== Oryza sativa CAB2R Chlorophyll a-b binding protein 2, chloroplastic ==

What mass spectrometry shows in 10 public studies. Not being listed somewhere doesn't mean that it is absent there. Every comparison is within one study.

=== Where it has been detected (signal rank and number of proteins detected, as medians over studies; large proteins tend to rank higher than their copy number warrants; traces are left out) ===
leaf [no. 66 of 6800 (6 studies, 11 to 970)]
shoot [no. 71 of 4300 (1 study)]
leaf (Oryza sativa with Magnaporthe oryzae) [no. 57 of 2300 (1 study)]
shoot (Oryza sativa with Rhizoctonia solani) [no. 78 of 4300 (1 study)]
anther [no. 680 of 1700 (1 study)]
seedling [no. 1300 of 4200 (1 study)]

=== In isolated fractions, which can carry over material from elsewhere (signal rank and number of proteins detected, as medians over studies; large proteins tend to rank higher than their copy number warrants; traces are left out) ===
chloroplasts, membranes [no. 6 of 440 (1 study)]
shoot, extracellular vesicles (Oryza sativa with Rhizoctonia solani) [no. 43 of 3300 (1 study)]
shoot, extracellular vesicles [no. 81 of 3900 (1 study)]